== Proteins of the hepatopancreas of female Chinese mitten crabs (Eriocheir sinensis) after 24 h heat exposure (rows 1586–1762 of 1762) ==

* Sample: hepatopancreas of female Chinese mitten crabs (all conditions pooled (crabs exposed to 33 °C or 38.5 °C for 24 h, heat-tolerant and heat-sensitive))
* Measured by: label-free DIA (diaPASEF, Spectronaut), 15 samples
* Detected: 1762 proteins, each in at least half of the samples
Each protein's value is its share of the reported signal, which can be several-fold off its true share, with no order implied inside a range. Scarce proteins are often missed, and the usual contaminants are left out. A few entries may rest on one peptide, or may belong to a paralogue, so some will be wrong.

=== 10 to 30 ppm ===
* ABCC5 XP_045132965.1 multidrug resistance-associated protein 5-like isoform X1 [ncbi_126999773]
* ACAD9 XP_045109956.1 complex I assembly factor ACAD9, mitochondrial-like [ncbi_127003065]
* Acadl XP_045108854.1 long-chain specific acyl-CoA dehydrogenase, mitochondrial-like [ncbi_126980380]
* ACTR3 ROT72922.1 actin [ncbi_126985223] from Penaeus vannamei
* adrm1b XP_045104196.1 proteasomal ubiquitin receptor ADRM1-like isoform X1 [ncbi_127004373]
* AGAP005037 XP_045102210.1 uncharacterized protein LOC123498820 isoform X3 [ncbi_126986333]
* ALDH4A1 XP_045105167.1 delta-1-pyrroline-5-carboxylate dehydrogenase, mitochondrial-like [ncbi_126984642]
* Alp-m ALC78852.1 alkaline phosphatase [ncbi_127006438] from Penaeus vannamei
* Ankrd13d XP_045118017.1 ankyrin repeat domain-containing protein 13D-like [ncbi_126981591]
* aPKC XP_045584227.1 atypical protein kinase C-like isoform X1 [ncbi_126987622] from Procambarus clarkii
* ARHGAP17 XP_045106184.1 LOW QUALITY PROTEIN: SH3 domain-binding protein 1-like [ncbi_127006173]
* Arhgef7 XP_045135202.1 rho guanine nucleotide exchange factor 7-like isoform X3 [ncbi_126997556]
* arm QKI80084.1 beta-catenin [ncbi_127002778] from Eriocheir sinensis
* ARSH XP_045124257.1 arylsulfatase H-like [ncbi_126996908]
* ATP8B2 XP_042229396.1 phospholipid-transporting ATPase ID-like isoform X2 [ncbi_126984664] from Homarus americanus
* Atxn2 XP_045106717.1 LOW QUALITY PROTEIN: ataxin-2 homolog [ncbi_127005257]
* BRAFLDRAFT_281537 XP_045121157.1 protein Hook homolog 3-like isoform X1 [ncbi_126984615]
* Bscl2 XP_045104960.1 seipin-like isoform X2 [ncbi_127006075]
* CBG06643 XP_045130884.1 L-2-hydroxyglutarate dehydrogenase, mitochondrial-like [ncbi_127004105]
* ccdc47 XP_045114978.1 PAT complex subunit CCDC47-like isoform X4 [ncbi_126985250]
* CDYL2 XP_045129397.1 uncharacterized protein LOC123515066 isoform X1 [ncbi_126995719]
* Cel QLH02005.1 juvenile hormone esterase 1 [ncbi_127004133] from Eriocheir sinensis
* CG11141 XP_045110030.1 tectonin beta-propeller repeat-containing protein 2-like isoform X1 [ncbi_126984753]
* CG12163 XP_045131995.1 cathepsin L-like isoform X13 [ncbi_126999720]
* CG4968 XP_045133100.1 ubiquitin thioesterase otubain-like isoform X3 [ncbi_126999793]
* CG9132 XP_045112495.1 NECAP-like protein CG9132 [ncbi_127001803]
* comt XP_045103576.1 vesicle-fusing ATPase 1-like [ncbi_127004516]
* coq8b XP_045101130.1 uncharacterized protein LOC123498085 isoform X3 [ncbi_127009481]
* Cpa1 QIR83473.1 carboxypeptidase B, partial [ncbi_126985762] from Eriocheir sinensis
* Cpt1a XP_045114460.1 carnitine O-palmitoyltransferase 1, liver isoform-like [ncbi_126986075]
* CREBL2 XP_045107698.1 cAMP-responsive element-binding protein-like 2 isoform X3 [ncbi_126989824]
* dcakd XP_045127747.1 dephospho-CoA kinase-like [ncbi_126985702]
* DCPS XP_045123485.1 m7GpppX diphosphatase-like [ncbi_127008376]
* dhmA XP_045106837.1 haloalkane dehalogenase-like [ncbi_127000566]
* dhx9 XP_045136724.1 LOW QUALITY PROTEIN: ATP-dependent RNA helicase A protein-like [ncbi_126981818]
* Diaph2 XP_045125247.1 protein diaphanous-like isoform X1 [ncbi_126985460]
* DIP2 XP_045114741.1 disco-interacting protein 2 homolog C-like isoform X6 [ncbi_126983120]
* dnajc5 XP_045136347.1 dnaJ homolog subfamily C member 5-like isoform X6 [ncbi_127003277]
* DPY30 XP_037781506.1 protein dpy-30 homolog [ncbi_126982062] from Penaeus monodon
* eca KAG0712139.1 Transmembrane emp24 domain-containing protein eca [ncbi_126984690] from Chionoecetes opilio
* Eci2 XP_045127437.1 enoyl-CoA delta isomerase 2-like isoform X2 [ncbi_127006608]
* eif1ad XP_045102242.1 probable RNA-binding protein EIF1AD [ncbi_127000840]
* EIF4A2 XP_045125649.1 eukaryotic initiation factor 4A-I-like isoform X2 [ncbi_127010303]
* eRF1 XP_045128158.1 eukaryotic peptide chain release factor subunit 1 [ncbi_126985103]
* Esyt2 XP_045135071.1 LOW QUALITY PROTEIN: extended synaptotagmin-1-like [ncbi_127009902]
* EXD3 XP_045137847.1 exonuclease mut-7 homolog isoform X2 [ncbi_126980707]
* Fasn AJW76499.1 fatty acid synthase [ncbi_126996137] from Eriocheir sinensis
* Flii XP_045116969.1 protein flightless-1-like isoform X1 [ncbi_126997978]
* FNDC3A XP_045127155.1 fibronectin type-III domain-containing protein 3A-like isoform X1 [ncbi_126985044]
* FNTA XP_045120771.1 protein farnesyltransferase/geranylgeranyltransferase type-1 subunit alpha-like [ncbi_126996168]
* Gata5 XP_045108927.1 GATA-binding factor 2-like isoform X2 [ncbi_126980483]
* Gprk1 XP_045611472.1 G protein-coupled receptor kinase 1-like isoform X1 [ncbi_127006428] from Procambarus clarkii
* IDI1 XP_045111821.1 isopentenyl-diphosphate Delta-isomerase 1-like [ncbi_126981337]
* Ipo7 XP_045102579.1 LOW QUALITY PROTEIN: importin-7-like [ncbi_126986154]
* Iscu XP_045128164.1 iron-sulfur cluster assembly scaffold protein IscU-like [ncbi_127007374]
* LARP1 XP_045130368.1 la-related protein 1-like isoform X1 [ncbi_126998570]
* LLGL1 XP_045119175.1 LOW QUALITY PROTEIN: lethal(2) giant larvae protein homolog 1-like [ncbi_126989309]
* lola KAG0710830.1 Sex determination protein fruitless [ncbi_126981442] from Chionoecetes opilio
* Masp1 XP_045104038.1 uncharacterized protein LOC123499702 [ncbi_126991800]
* MCFD2 KAG0698747.1 Multiple coagulation factor deficiency protein 2 [ncbi_126998215] from Chionoecetes opilio
* MEAK7 XP_045125360.1 MTOR-associated protein MEAK7-like [ncbi_126985394]
* mig-15 XP_042236476.1 serine/threonine-protein kinase mig-15-like isoform X10 [ncbi_126984328] from Homarus americanus
* Nagk XP_045131827.1 N-acetyl-D-glucosamine kinase-like [ncbi_126999820]
* ncbi_126983092 XP_045115107.1 uncharacterized protein LOC123506829
* ncbi_126985748 XP_045126851.1 serine/arginine repetitive matrix protein 2-like isoform X3
* ncbi_126985798 XP_045127930.1 LOW QUALITY PROTEIN: bromodomain-containing protein DDB_G0270170-like
* ncbi_126988712 XP_045121242.1 decapping and exoribonuclease protein-like
* ncbi_126991622
* ncbi_126993633 XP_045106210.1 glutamic acid-rich protein-like
* ncbi_126995938 XP_045120701.1 uncharacterized protein LOC123510033 isoform X19
* ncbi_126999370 KAG0697817.1 hypothetical protein GWK47_026216 from Chionoecetes opilio
* ncbi_126999856 XP_045131875.1 LOW QUALITY PROTEIN: collagen alpha-1(XI) chain-like
* ncbi_127001509 XP_045101767.1 ubiquitin carboxyl-terminal hydrolase 48-like isoform X1
* ncbi_127001734 XP_045112766.1 sorting nexin-5-like
* ncbi_127007807 XP_045120456.1 uncharacterized protein LOC123509904 isoform X2
* ncbi_127009866 XP_045134009.1 uncharacterized protein LOC123517711
* Nop58 XP_045126399.1 nucleolar protein 58-like [ncbi_126984157]
* NT5E XP_045127832.1 LOW QUALITY PROTEIN: snake venom 5'-nucleotidase-like [ncbi_127007238]
* nubp1 KAG0716848.1 Cytosolic Fe-S cluster assembly factor nubp1 [ncbi_126982663] from Chionoecetes opilio
* Nudcd1 XP_045118216.1 nudC domain-containing protein 1-like [ncbi_126983911]
* Ocrl XP_045116494.1 inositol polyphosphate 5-phosphatase OCRL-like isoform X1 [ncbi_126994737]
* Ogt XP_045125207.1 UDP-N-acetylglucosamine--peptide N-acetylglucosaminyltransferase 110 kDa subunit-like isoform X2 [ncbi_126985341]
* PAOX AYN63914.1 amine oxidase [ncbi_126999731] from Scylla paramamosain
* PARVB XP_045124931.1 beta-parvin-like [ncbi_126985313]
* PBDC1 KAG0714858.1 Protein PBDC1 [ncbi_127009611] from Chionoecetes opilio
* PCNP XP_045118870.1 PEST proteolytic signal-containing nuclear protein-like isoform X2 [ncbi_126983306]
* Pkc53E XP_045123934.1 LOW QUALITY PROTEIN: protein kinase C, brain isozyme-like [ncbi_126982141]
* PMM2 XP_045101027.1 phosphomannomutase-like [ncbi_126980899]
* Prss2 AKN46052.1 trypsin-like serine proteinase [ncbi_127005968] from Eriocheir sinensis
* ROCK1 XP_045134142.1 rho-associated protein kinase 2-like [ncbi_127009205]
* RpII140 XP_045136771.1 DNA-directed RNA polymerase II subunit RPB2 [ncbi_126995727]
* RPRD2 XP_045128635.1 uncharacterized protein LOC123514669 [ncbi_126995707]
* Shank3 XP_045124757.1 LOW QUALITY PROTEIN: SH3 and multiple ankyrin repeat domains protein 3-like [ncbi_127008624]
* Slc16a12 XP_045135826.1 uncharacterized protein LOC123518851 isoform X2 [ncbi_126987842]
* Srp54 XP_045112854.1 signal recognition particle 54 kDa protein-like [ncbi_126988371]
* SRP9 XP_045124835.1 signal recognition particle 9 kDa protein-like [ncbi_127008599]
* Stx12 XP_045110804.1 syntaxin-7-like [ncbi_127007087]
* Su(var)205 XP_045120054.1 M-phase phosphoprotein 8-like isoform X1 [ncbi_127007781]
* SYMPK XP_045133635.1 symplekin-like [ncbi_127009371]
* Ten-m XP_045128075.1 teneurin-m-like isoform X1 [ncbi_126985099]
* TfIIS XP_045113114.1 transcription elongation factor S-II-like isoform X1 [ncbi_127001536]
* TMF1 XP_045109753.1 TATA element modulatory factor-like isoform X1 [ncbi_127002670]
* TOMM22 KAG0711567.1 Mitochondrial import receptor subunit TOM22 [ncbi_126993925] from Chionoecetes opilio
* TPD52L2 XP_045138163.1 LOW QUALITY PROTEIN: uncharacterized protein LOC123520192 [ncbi_126981882]
* TPP2 XP_045114338.1 tripeptidyl-peptidase 2-like isoform X1 [ncbi_126994027]
* Trnau1ap XP_045129367.1 tRNA selenocysteine 1-associated protein 1-like [ncbi_126995563]
* Trp53inp1 XP_045110427.1 endochitinase A-like isoform X3 [ncbi_127006276]
* Ttc9c XP_045129887.1 tetratricopeptide repeat protein 9C-like isoform X2 [ncbi_127001936]
* Ubqln1 XP_045121345.1 ubiquilin-1-like [ncbi_126996175]
* UBR4 XP_045103149.1 E3 ubiquitin-protein ligase UBR4-like [ncbi_126990040]
* ubxn1 XP_045133807.1 UBX domain-containing protein 1-like [ncbi_127009321]
* UFD1 XP_045117686.1 ubiquitin recognition factor in ER-associated degradation protein 1-like isoform X1 [ncbi_126981484]
* UGT2B14 XP_045123982.1 UDP-glycosyltransferase UGT5-like isoform X4 [ncbi_127004982]
* unc-64 XP_045107915.1 syntaxin-like [ncbi_127005521]
* WBP11 XP_037799211.1 LOW QUALITY PROTEIN: WW domain-binding protein 11-like [ncbi_126992708] from Penaeus monodon
* ZRANB2 XP_045108024.1 zinc finger Ran-binding domain-containing protein 2-like [ncbi_127005459]

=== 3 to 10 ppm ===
* ABCF1 XP_045606941.1 ATP-binding cassette sub-family F member 1-like [ncbi_126990502] from Procambarus clarkii
* ABCF3 XP_045115600.1 ATP-binding cassette sub-family F member 3-like [ncbi_126983001] from Portunus trituberculatus
* ALF AFA42333.1 anti-lipopolysaccharide factor isoform 5 [ncbi_126996000] from Portunus trituberculatus
* Amy35 AIJ02079.1 amylase [ncbi_126998610] from Penaeus vannamei
* arpc4 XP_045108847.1 actin-related protein 2/3 complex subunit 4 isoform X2 [ncbi_126980514] from Portunus trituberculatus
* Bin1 XP_045126281.1 uncharacterized protein LOC123513275 [ncbi_127010394] from Portunus trituberculatus
* CCDC58 XP_045137728.1 protein MIX23-like [ncbi_126981722] from Portunus trituberculatus
* CDC5L XP_045119099.1 LOW QUALITY PROTEIN: cell division cycle 5-like protein, partial [ncbi_126989690] from Portunus trituberculatus
* dctn2 KAG0711902.1 Dynactin subunit 2-A [ncbi_127007324] from Chionoecetes opilio
* FDXR KAG0721263.1 NADPH:adrenodoxin oxidoreductase, mitochondrial [ncbi_127002674] from Chionoecetes opilio
* FEN1 XP_045138289.1 LOW QUALITY PROTEIN: flap endonuclease 1-like [ncbi_126981877] from Portunus trituberculatus
* Gapvd1 XP_045120093.1 LOW QUALITY PROTEIN: GTPase-activating protein and VPS9 domain-containing protein 1-like [ncbi_127007663] from Portunus trituberculatus
* gek XP_045606550.1 serine/threonine-protein kinase Genghis Khan-like [ncbi_126999840] from Procambarus clarkii
* GLO5 KAG0727650.1 Hydroxyacid oxidase 1 [ncbi_127008287] from Chionoecetes opilio
* GMPS XP_045107966.1 GMP synthase [glutamine-hydrolyzing]-like [ncbi_127006188] from Portunus trituberculatus
* GNL2 XP_045102536.1 nucleolar GTP-binding protein 2-like isoform X1 [ncbi_126998735] from Portunus trituberculatus
* HMBS KAG0711658.1 Porphobilinogen deaminase [ncbi_126987892] from Chionoecetes opilio
* IVNS1ABP XP_045127226.1 influenza virus NS1A-binding protein homolog isoform X2 [ncbi_126985048] from Portunus trituberculatus
* Khc XP_045116186.1 kinesin heavy chain-like [ncbi_126994959] from Portunus trituberculatus
* LARP4 XP_045106976.1 LOW QUALITY PROTEIN: nascent polypeptide-associated complex subunit alpha, muscle-specific form-like [ncbi_127006205] from Portunus trituberculatus
* Mi-2 XP_045113791.1 chromodomain-helicase-DNA-binding protein Mi-2 homolog [ncbi_127007599] from Portunus trituberculatus
* MRPS31 XP_045113308.1 28S ribosomal protein S31, mitochondrial-like [ncbi_127001779] from Portunus trituberculatus
* MTMR14 XP_045110740.1 myotubularin-related protein 14-like isoform X1 [ncbi_126988620] from Portunus trituberculatus
* narfl KAG0716324.1 Cytosolic Fe-S cluster assembly factor NARFL [ncbi_126996429] from Chionoecetes opilio
* ncbi_126981470 XP_045137919.1 uncharacterized protein LOC123520093 isoform X1 from Portunus trituberculatus
* ncbi_126983314 XP_042858984.1 uncharacterized protein LOC122245101 from Penaeus japonicus
* ncbi_126983919 XP_045118969.1 LOW QUALITY PROTEIN: uncharacterized protein LOC123508960 from Portunus trituberculatus
* ncbi_126987145 XP_045114831.1 LOW QUALITY PROTEIN: uncharacterized protein LOC123506646 from Portunus trituberculatus
* ncbi_126991013 XP_045102675.1 oplophorus-luciferin 2-monooxygenase non-catalytic subunit-like from Portunus trituberculatus
* ncbi_127002742 XP_045109959.1 cold shock domain-containing protein 3-like isoform X1 from Portunus trituberculatus
* ncbi_127004852 XP_045106114.1 TP53-binding protein 1-like isoform X2 from Portunus trituberculatus
* ncbi_127008413 XP_045123142.1 uncharacterized protein LOC123511381 isoform X1 from Portunus trituberculatus
* ncbi_127009804 XP_045113777.1 E3 ubiquitin-protein ligase TRIM56-like from Portunus trituberculatus
* NDUFA9 XP_045112845.1 NADH dehydrogenase [ubiquinone] 1 alpha subcomplex subunit 9, mitochondrial-like [ncbi_127001657] from Portunus trituberculatus
* Neo1 XP_045125605.1 neogenin-like isoform X5 [ncbi_126989358] from Portunus trituberculatus
* PDXK XP_045124050.1 pyridoxal kinase-like [ncbi_126996981] from Portunus trituberculatus
* Pgant9 XP_045607214.1 putative polypeptide N-acetylgalactosaminyltransferase 9 isoform X1 [ncbi_126980535] from Procambarus clarkii
* PLA2G7 XP_045116395.1 platelet-activating factor acetylhydrolase-like isoform X1 [ncbi_126983747] from Portunus trituberculatus
* PLBD2 XP_045135029.1 putative phospholipase B-like 2 isoform X1 [ncbi_127007017] from Portunus trituberculatus
* RAB3GAP2 XP_045101901.1 rab3 GTPase-activating protein non-catalytic subunit-like [ncbi_127002357] from Portunus trituberculatus
* Rat1 AUM86165.1 5'-3' exoribonuclease 2 [ncbi_127008414] from Eriocheir sinensis
* REXO2 KAG0717014.1 Oligoribonuclease, mitochondrial [ncbi_126998604] from Chionoecetes opilio
* Rop XP_045125641.1 protein ROP-like isoform X2 [ncbi_127010328] from Portunus trituberculatus
* RpL10 ATO74510.1 QM protein [ncbi_126988998] from Eriocheir sinensis
* rpl22 XP_045138384.1 60S ribosomal protein L22-like isoform X2 [ncbi_127010075] from Portunus trituberculatus
* RPS11 XP_045608254.1 40S ribosomal protein S11-like isoform X2 [ncbi_127004641] from Procambarus clarkii
* SBF2 XP_045604623.1 myotubularin-related protein 5-like isoform X1 [ncbi_127007413] from Procambarus clarkii
* SEC23IP XP_045103566.1 phospholipase DDHD2-like isoform X3 [ncbi_127004356] from Portunus trituberculatus
* SEC62 XP_045131371.1 translocation protein SEC62-like isoform X1 [ncbi_127003999] from Portunus trituberculatus
* SEH1L XP_045109614.1 nucleoporin SEH1-like [ncbi_127002739] from Portunus trituberculatus
* SIRT3 XP_045101258.1 NAD-dependent protein deacetylase sirtuin-3-like [ncbi_126998448] from Portunus trituberculatus
* Stat5b AGT21378.1 signal transducer and activator of transcription protein [ncbi_126983902] from Eriocheir sinensis
* Suclg1 XP_045138895.1 LOW QUALITY PROTEIN: succinate--CoA ligase [ncbi_126998615] from Portunus trituberculatus
* TEX264 XP_045617234.1 testis-expressed protein 264-like isoform X2 [ncbi_127004972] from Procambarus clarkii
* TM9SF4 XP_045122124.1 LOW QUALITY PROTEIN: transmembrane 9 superfamily member 4-like [ncbi_126982108] from Portunus trituberculatus
* TUBB4B XP_045128665.1 tubulin beta-2 chain [ncbi_126982720] from Portunus trituberculatus
* txbp-3 XP_027217709.1 uncharacterized protein C45G9.7-like [ncbi_126994919] from Penaeus vannamei
* Tyms XP_045126905.1 thymidylate synthase-like isoform X4 [ncbi_126999353] from Portunus trituberculatus

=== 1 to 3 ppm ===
* Bdh1 XP_045128491.1 17-beta-hydroxysteroid dehydrogenase type 6-like from Portunus trituberculatus
* ncbi_126996184 XP_045120736.1 uncharacterized protein LOC123510042 isoform X3 from Portunus trituberculatus
* ncbi_127004829 KAG0729991.1 hypothetical protein GWK47_029200 from Chionoecetes opilio